**ELOF1 (Transcription elongation factor 1 homolog) in Homo sapiens [P60002]**

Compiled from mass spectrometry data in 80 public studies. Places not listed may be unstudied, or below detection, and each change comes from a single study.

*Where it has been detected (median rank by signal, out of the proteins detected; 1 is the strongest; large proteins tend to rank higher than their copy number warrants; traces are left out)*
- bone marrow plasma cells; no. 1600 of 3900 (1 study)
- K562 cells; no. 2500 of 7000 (7 studies, 1400 to 3900)
- SW620 cells; no. 2800 of 7200 (1 study)
- MM.1S cells; no. 2800 of 6900 (2 studies, 1400 to 4200)
- HEK293T cells; no. 2900 of 7000 (6 studies, 1500 to 4600)
- OPM-2 cells; no. 3300 of 8100 (1 study)
- EBC-1 cells; no. 2600 of 5000 (2 studies, 2000 to 3200)
- DLD-1 cells; no. 3300 of 7800 (2 studies, 2800 to 3800)
- HCT116 cells; no. 3500 of 8700 (3 studies, 2100 to 5100)
- MDA-MB-231 cells; no. 3400 of 7800 (4 studies, 1500 to 5800)
- hESC-derived organoids; no. 3300 of 7200 (1 study)
- memory T cells; no. 2900 of 5500 (1 study)
- A375 cells; no. 3700 of 8000 (2 studies, 2800 to 4500)
- Jurkat cells; no. 3400 of 6800 (3 studies, 1800 to 4400)
- MIA PaCa-2 cells; no. 3800 of 8600 (1 study)
- LP-1 cells; no. 3700 of 8100 (1 study)
- HEK293 cells; no. 3300 of 6500 (8 studies, middle half 2400 to 4300)
- MD55A3 cells; no. 3700 of 7700 (1 study)
- MDA-MB-468 cells; no. 4700 of 11000 (1 study)
- CD34+ hematopoietic stem/progenitor cells; no. 3800 of 7000 (1 study)
- NCI-H23 cells; no. 3600 of 6100 (2 studies, 2100 to 5100)
- Huh7 cells; no. 4500 of 9500 (2 studies, 4200 to 4800)
- SH-SY5Y cells; no. 4000 of 7500 (3 studies, 2900 to 4600)
- THP-1 cells; no. 3900 of 7100 (1 study)
- 1321N1 cells; no. 4900 of 11000 (1 study)
- naive T cells; no. 3600 of 5400 (1 study)
- LS180 cells; no. 5200 of 11000 (1 study)
- MelJuSo cells; no. 4100 of 6700 (1 study)
- HaCaT cells (Homo sapiens with Human alphaherpesvirus 1); no. 4300 of 6600 (1 study)
- PANC-1 cells; no. 4700 of 7500 (2 studies, 4100 to 5200)
- HaCaT cells; no. 4400 of 6600 (1 study)
- neural progenitor cells; no. 4700 of 7500 (2 studies, 4100 to 5200)
- mesenchymal stem cells; no. 4300 of 6300 (1 study)
- SK-MEL-28 cells; no. 6100 of 11000 (1 study)
- RC-K8 cells; no. 5300 of 7800 (1 study)

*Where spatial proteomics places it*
- nucleus; NCI-H1568 cells, NCI-H2009 cells, HEK293 cells
- nucleosol; MCF7 cells
- cytosol; SGBS preadipocytes

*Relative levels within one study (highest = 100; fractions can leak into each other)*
- HepG2 cells 100, PLC/PRF/5 cells 64, HLF cells 59, Hep3B cells 58, down to Huh7 cells 22

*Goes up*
- human HAP1 wild-type cells; IFNγ vs untreated: 2.9-fold (n=3)
- human K029A melanoma cells; chronic BRAF-inhibitor resistant vs parental, both DMSO-treated: 1.8-fold (n=3)
- human PaTu-8902 pancreatic cancer cells; 5 uM brequinar (7 days) vs DMSO: 1.4-fold (n=3)
- in vitro differentiated human SGBS adipocytes; rosiglitazone vs DMSO (4 days): 2.1-fold (n=4)
- in vitro differentiated human SGBS adipocytes; 10 µM TBBPA vs DMSO (4 days): 2.3-fold (n=4)
- in vitro differentiated human SGBS adipocytes; 10 µM TCBPA vs DMSO (4 days): 2-fold (n=4)
- in vitro differentiated human SGBS adipocytes; 10 µM TBBPA vs DMSO (8 days): 1.6-fold (n=4)
- chromatin fraction of human U2OS cells; H2O2 (20 min) vs untreated: 3.2-fold (n=4)
- chromatin fraction of human U2OS cells; H2O2 (60 min) vs untreated: 2.6-fold (n=4)
- human U2OS cells; EL133 vs DMSO: 1.5-fold (n=4)

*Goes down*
- primary B cells isolated from human peripheral blood and cultured; EBV infection (4 days) vs uninfected: 1.9-fold (n=3)
- primary B cells isolated from human peripheral blood and cultured; EBV infection (7 days) vs uninfected: 2-fold (n=3)
- primary B cells isolated from human peripheral blood and cultured; EBV infection (14 days) vs uninfected: 2.7-fold (n=3)
- primary B cells isolated from human peripheral blood and cultured; EBV infection (28 days) vs uninfected: 2.8-fold (n=3)
- human HEK293T cells; MG132 vs DMSO in complete medium: 2.1-fold (n=4)
- human HEK293T cells; MLN4924 vs DMSO in complete medium: 1.8-fold (n=4)
- human Huh7 hepatoma cells; 10 mM FAC with copper vs untreated: 2.8-fold (n=4)
- human Huh7 hepatoma cells; 10 mM FAC with copper vs 10 mM FAC alone: 2.1-fold (n=4)
- human hiPSC-derived Ngn2-induced neurons vs human hiPSCs; Ngn2-induced neurons (18 days) vs hiPSCs: 3.3-fold (n=2)
- human iPSC-derived cardiomyocytes; day 60 vs day 5 of maturation, cTnC D65A mutant: 3.2-fold (n=3)
- human Ff-I01 iPSCs differentiated into hepatocyte-like cells in 2D culture; day 13 of differentiation vs day 0 iPSCs: 1.6-fold (n=3)
- human Ff-I01 iPSCs differentiated into hepatocyte-like cells in 2D culture; day 17 of differentiation vs day 0 iPSCs: 1.9-fold (n=2)
- human Ff-I01 iPSCs differentiated into hepatocyte-like cells in 2D culture; day 21 of differentiation vs day 0 iPSCs: 2.3-fold (n=3)
- human PANC-1 pancreatic carcinoma cells; vvDD-IL2 vaccinia virus infection vs mock: 1.6-fold (n=4)
- human pancreatic ductal adenocarcinoma cells; sotorasib (5 days) vs DMSO: 1.6-fold (n=3)
- human ReNcell neural stem cells differentiated into neurons; day 8 vs day 0 of neuronal induction, 2D culture: 1.7-fold (n=2)
- human ReNcell neural stem cells differentiated into neurons; day 18 vs day 0 of neuronal induction, 2D culture: 3-fold (n=2)
- human ReNcell neural stem cells differentiated into neurons; day 18 vs day 0 of neuronal induction, 3D culture: 3.1-fold (n=2)
- human SH-SY5Y neuroblastoma cells; retinoic acid then retinoic acid plus TPA in 10% FBS for 6 days vs undifferentiated: 12-fold (n=3)
- human SW1222 colorectal cancer cells; hypoxia vs normoxia, both at pH 7.4: 1.7-fold (n=3)
- human UM-Chor1 chordoma cells expressing Cas9; TBXT-inhibiting DARPin D4 vs control DARPin E3_5, both with non-targeting sgRNA: 2.1-fold (n=3)

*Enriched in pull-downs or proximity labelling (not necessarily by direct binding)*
- pull-downs with recombinant AMP-Rlig1 from lysates of human HEK293 Rlig1-knockout cells vs pull-downs with beads alone from lysates of human HEK293 Rlig1-knockout cells; AMP-Rlig1 pull-down vs bead control, unstressed cells: quantified only in AMP-Rlig1 (n=3)
- pull-downs with recombinant K57A-Rlig1 from lysates of human HEK293 Rlig1-knockout cells vs pull-downs with beads alone from lysates of human HEK293 Rlig1-knockout cells; K57A-Rlig1 pull-down vs bead control, unstressed cells: quantified only in K57A-Rlig1 (n=3)
- streptavidin pull-downs from human RPMI8226 cells expressing TurboID-CSN5; TurboID-CSN5 with biotin vs without biotin: quantified only in biotin (n=3)

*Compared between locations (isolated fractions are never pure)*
- Homo sapiens; immortalized HCMEC/D3 cells vs primary HBMVEC: 2.3-fold higher (n=3)
- Homo sapiens; HepG2 cells vs PH5CH hepatocytes: 3.3-fold higher (n=3)